== Tyr-Glu ==

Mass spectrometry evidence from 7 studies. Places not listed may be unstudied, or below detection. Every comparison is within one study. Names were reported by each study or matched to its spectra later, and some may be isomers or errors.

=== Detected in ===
small intestine contents (Mus musculus): 2 studies
IMR-90 cells (Homo sapiens): 1 study
blood serum (Homo sapiens): 1 study
blood plasma (Mus musculus): 1 study
cecal contents (Mus musculus): 1 study
cecal contents (Mus musculus with Eggerthella lenta): 1 study
large intestine contents (Mus musculus): 1 study
large intestine contents (Mus musculus with Eggerthella lenta): 1 study
small intestine contents (Mus musculus with Eggerthella lenta): 1 study
liver (Mus musculus): 1 study
cultured cells (Porphyromonas gingivalis): 1 study

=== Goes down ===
gallstone disease with Liver-Gallbladder Damp-Heat syndrome vs healthy — serum of adult humans with gallstone disease vs serum of adult humans — 2.1× (n=28)